== Drosophila melanogaster CG3884 RE21371p [Q8SZ28] ==

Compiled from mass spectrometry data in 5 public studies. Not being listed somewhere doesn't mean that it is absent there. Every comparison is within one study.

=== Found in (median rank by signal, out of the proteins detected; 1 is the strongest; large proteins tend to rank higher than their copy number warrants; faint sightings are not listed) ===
- midgut; #510 of 1900 (2 studies, 210 to 810)
- larva; #2000 of 5100 (2 studies, 1500 to 2500)
- prepupa; #3600 of 6900 (1 study)

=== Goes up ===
- heterozygous tim14 mutation vs mtDNA mutator alone — whole third instar Drosophila melanogaster larvae — 1.7× (n=4)
- Lsp2 knockdown vs control — Drosophila melanogaster prepupae — 1.7× (n=6)

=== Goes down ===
- Virilizer knockdown vs lacZ control knockdown — Drosophila S2R+ cells — 2× (n=4)